Proximity labelling partners of wild-type cysteine string protein α (DNAJC5) in rat PC12 cells

Rat PC12 cells, a neuroendocrine line derived from an adrenal pheochromocytoma, stably expressed either wild-type cysteine string protein α (CSPα, encoded by Dnajc5) fused to the biotin ligase miniTurbo, or miniTurbo alone. Both were given biotin. Biotinylated proteins were captured on streptavidin beads and identified by mass spectrometry. CSPα is a palmitoylated DnaJ co-chaperone on synaptic and secretory vesicles, and mutations in it cause adult-onset neuronal ceroid lipofuscinosis. Proteins enriched over the miniTurbo-only control are candidates that sit within about 10 nm of CSPα in living cells.

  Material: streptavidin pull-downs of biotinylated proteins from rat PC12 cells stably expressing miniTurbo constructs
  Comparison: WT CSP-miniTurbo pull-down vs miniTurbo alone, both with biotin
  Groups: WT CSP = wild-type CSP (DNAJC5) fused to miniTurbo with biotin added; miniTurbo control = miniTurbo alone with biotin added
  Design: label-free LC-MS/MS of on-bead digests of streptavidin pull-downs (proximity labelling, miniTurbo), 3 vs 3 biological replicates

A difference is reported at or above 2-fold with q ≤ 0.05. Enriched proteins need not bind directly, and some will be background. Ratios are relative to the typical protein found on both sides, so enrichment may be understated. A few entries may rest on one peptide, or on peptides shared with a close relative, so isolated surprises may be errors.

Of 2202 proteins tested, 3 were enriched.

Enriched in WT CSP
symbol,fold,consistent replicates
Nherf1,14-fold,3/3

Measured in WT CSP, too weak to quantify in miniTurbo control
symbol,replicates detected
Dnajc5,3/3
Tomm34,3/3

The bait itself, DnaJ homolog subfamily C member 5, is recovered only with the CSP fusion, as expected from self-biotinylation. Also enriched are the membrane scaffold NHE-RF1 and the mitochondrial import receptor subunit TOM34, a co-chaperone that binds Hsp70 and Hsp90. Proximity labelling reports nearness rather than direct binding, so these are candidate neighbours, not confirmed partners.